# PF3D7_0630300 (DNA-directed DNA polymerase) in Plasmodium falciparum

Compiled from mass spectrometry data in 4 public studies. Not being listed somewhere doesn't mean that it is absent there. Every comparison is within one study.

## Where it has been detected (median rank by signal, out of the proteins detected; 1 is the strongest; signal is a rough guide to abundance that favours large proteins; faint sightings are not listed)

- stage V gametocytes	#1200 of 2300 (1 study)
- gametocytes	#1700 of 4300 (1 study)
- cultured cells	#1700 of 3800 (2 studies, 1500 to 1800)
- asexual blood stage (Plasmodium falciparum with Homo sapiens)	#2100 of 5900 (1 study)

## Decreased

- GID2 knockout vs wild type, in Plasmodium falciparum parasites in cultured human red blood cells, whole cell lysate: 1.9-fold (n=5)
- DPL deletion vs wild type, day 6, in Plasmodium falciparum IGP2 gametocytes in cultured human red blood cells: 2.2-fold (n=4)
- DPL deletion vs wild type, day 9, in Plasmodium falciparum IGP2 gametocytes in cultured human red blood cells: 2.9-fold (n=4)
- DPL deletion vs wild type, day 12, in Plasmodium falciparum IGP2 gametocytes in cultured human red blood cells: 3.4-fold (n=4)